Sus scrofa ALDOB Fructose-bisphosphate aldolase

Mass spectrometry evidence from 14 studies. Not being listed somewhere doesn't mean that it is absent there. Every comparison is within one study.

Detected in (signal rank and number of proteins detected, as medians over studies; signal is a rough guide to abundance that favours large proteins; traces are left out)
* liver  #6 of 3700 (2 studies, 3 to 9)
* kidney  #7 of 3300 (1 study)
* jejunum  #15 of 3500 (1 study)
* duodenum  #35 of 3500 (1 study)
* ileum  #42 of 3300 (1 study)
* jejunum  #39 of 1300 (1 study)
* cecum  #150 of 3500 (1 study)
* stomach fundus  #130 of 2400 (1 study)
* stomach pylorus  #150 of 3000 (1 study)
* pancreas  #230 of 6000 (1 study)
* glomerulus  #280 of 1400 (1 study)
* proximal colon  #560 of 3500 (1 study)
* small intestine submucosa  #350 of 1300 (1 study)
* jejunum (Sus scrofa domesticus with Porcine epidemic diarrhea virus)  #390 of 1300 (1 study)
* blood plasma  #430 of 1000 (1 study)
* granulosa cells  #1500 of 3100 (1 study)

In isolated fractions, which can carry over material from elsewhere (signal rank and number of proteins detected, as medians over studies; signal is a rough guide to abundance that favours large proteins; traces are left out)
* kidney, cytosol  #4 of 1600 (1 study)
* liver, microsomes  #11 of 1800 (1 study)
* liver, cytosol  #17 of 1300 (1 study)
* liver, microsomes  #73 of 1600 (1 study)

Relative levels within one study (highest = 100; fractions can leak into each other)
* jejunum 100, proximal colon 38, distal colon 36

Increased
* backfat of Ningxiang barrow pigs | 240 days vs 60 days of age | 2.4x (n=3)
* blood plasma of female Yorkshire pigs depleted of abundant proteins, 36 h into the experiment | abdominal sepsis with early APRV vs sham laparotomy | 14x (n=4)

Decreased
* jejunum of 7-day-old piglets | PEDV infection vs uninfected control | 14x (n=7)

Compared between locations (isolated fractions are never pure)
* gastrointestinal mucus of adult pig | jejunum vs proximal colon | 2.5x higher (n=3)